Aedes aegypti 5570746 Kinesin-like protein

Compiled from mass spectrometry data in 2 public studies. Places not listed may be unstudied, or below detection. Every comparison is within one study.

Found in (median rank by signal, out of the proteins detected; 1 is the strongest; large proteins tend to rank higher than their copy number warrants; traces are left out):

testis (Aedes aegypti with Wolbachia pipientis)  rank 250 of 2400 (1 study)
Aag-2 cells  rank 540 of 1400 (1 study)
Aag-2 cells (Aedes aegypti with Chikungunya virus)  rank 530 of 1300 (1 study)

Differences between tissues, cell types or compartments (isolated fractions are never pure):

Aedes aegypti; early embryo vs testis: quantified only in testis (n=3)